== Periplasmic solute-binding protein (BP3674) in Bordetella pertussis ==

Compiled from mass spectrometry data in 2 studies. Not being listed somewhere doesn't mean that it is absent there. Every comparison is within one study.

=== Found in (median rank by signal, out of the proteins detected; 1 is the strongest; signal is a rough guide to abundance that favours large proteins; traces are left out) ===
* cultured cells — rank 1400 of 2300 (1 study)

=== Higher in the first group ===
* Bordetella pertussis Tohama I cultured in Steiner-Scholte medium; hfq deletion vs wild type, both in iron-replete medium: quantified only in hfq mutant iron-replete (n=4)

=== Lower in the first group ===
* Bordetella pertussis Tohama I cultured in Steiner-Scholte medium; iron-depleted vs iron-replete medium, hfq mutant: quantified only in hfq mutant iron-replete (n=4)